rars1 – Arginine--tRNA ligase, cytoplasmic, Danio rerio

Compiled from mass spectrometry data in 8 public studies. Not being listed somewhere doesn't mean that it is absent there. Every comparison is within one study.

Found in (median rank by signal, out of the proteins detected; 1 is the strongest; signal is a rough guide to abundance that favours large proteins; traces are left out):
- gut | no. 49 of 480 (1 study)
- gastrointestinal tract | no. 130 of 1700 (1 study)
- sperm | no. 440 of 4700 (1 study)
- PAC2 cells | no. 530 of 6400 (1 study)
- liver | no. 760 of 5200 (1 study)
- larva | no. 1100 of 6000 (1 study)
- eye | no. 1100 of 2700 (1 study)
- embryo | no. 960 of 1500 (1 study)